Title: RRBP1 Ribosome binding protein 1 in Bos taurus [F1MDC1]

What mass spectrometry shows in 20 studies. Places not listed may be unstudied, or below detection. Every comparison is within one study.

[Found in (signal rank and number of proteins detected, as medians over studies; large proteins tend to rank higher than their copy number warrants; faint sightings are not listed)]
* testis | no. 46 of 4400 (1 study)
* MDBK cells (Bos taurus with Caprine alphaherpesvirus 1) | no. 50 of 3100 (1 study)
* MDBK cells | no. 56 of 3100 (1 study)
* arcuate nucleus | no. 160 of 4300 (1 study)
* endometrial epithelial cells | no. 110 of 1700 (1 study)
* cumulus cells | no. 140 of 2100 (1 study)
* corpus luteum | no. 120 of 1700 (1 study)
* myoblasts | no. 270 of 4800 (1 study)
* blastocyst | no. 180 of 2200 (2 studies, 50 to 310)
* kidney | no. 280 of 5200 (1 study)
* rumen epithelium | no. 210 of 3000 (1 study)
* anterior pituitary | no. 290 of 3800 (1 study)
* granulosa cells | no. 560 of 4100 (1 study)
* oocytes | no. 270 of 560 (1 study)
* 4-6 cell embryo | no. 630 of 1600 (1 study)
* 8-12 cell embryo | no. 680 of 1600 (1 study)
* submandibular gland | no. 1000 of 3100 (1 study)
* embryo | no. 1100 of 1700 (1 study)
* peripheral blood lymphocytes | no. 1300 of 1900 (1 study)

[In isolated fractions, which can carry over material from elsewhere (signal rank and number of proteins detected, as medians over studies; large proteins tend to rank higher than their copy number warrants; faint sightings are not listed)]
* uterine fluid, extracellular vesicles | no. 120 of 1200 (1 study)
* endometrium, decellularized extracellular matrix | no. 280 of 1900 (1 study)
* articular cartilage, culture medium | no. 140 of 470 (1 study)
* oviduct, decellularized extracellular matrix | no. 350 of 2500 (1 study)
* ovarian medulla, decellularized extracellular matrix | no. 390 of 2200 (1 study)
* ovarian cortex, decellularized extracellular matrix | no. 410 of 1900 (1 study)

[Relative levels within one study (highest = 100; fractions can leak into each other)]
* blastocyst 100, 8-12 cell embryo 12, 4-6 cell embryo 11

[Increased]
* injury plus cytokines vs untreated, in culture medium of knee articular cartilage explants from 1-2-week-old calves: 1.6-fold (n=3)
* blastocyst vs 8-12 cell stage, in pools of 4 in vivo-developed embryos from Holstein donor cows: 12-fold (n=4)

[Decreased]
* pregnancy month >7 vs month 1-2, in corpus luteum of German Fleckvieh dairy cows: 1.6-fold (n=8)